== NP_001302675.1, carbonyl reductase, Sus scrofa ==

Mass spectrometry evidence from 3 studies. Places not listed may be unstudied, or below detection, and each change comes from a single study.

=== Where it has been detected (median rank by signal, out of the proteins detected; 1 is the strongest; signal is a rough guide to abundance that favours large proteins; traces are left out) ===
- skeletal muscle [rank 390 of 1800 (2 studies, 320 to 460)]
- triceps brachii muscle [rank 310 of 950 (1 study)]
- biceps femoris muscle [rank 360 of 910 (1 study)]
- skeletal muscle (thigh) [rank 530 of 1700 (1 study)]
- skeletal muscle (upper arm) [rank 560 of 1600 (1 study)]
- heart [rank 810 of 1700 (1 study)]
- muscle satellite cells [rank 1400 of 2700 (1 study)]

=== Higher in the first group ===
- differentiated vs proliferating, DMD [satellite cells isolated from skeletal muscle of 3-day-old pigs and expanded in culture]: 1.9-fold (n=4)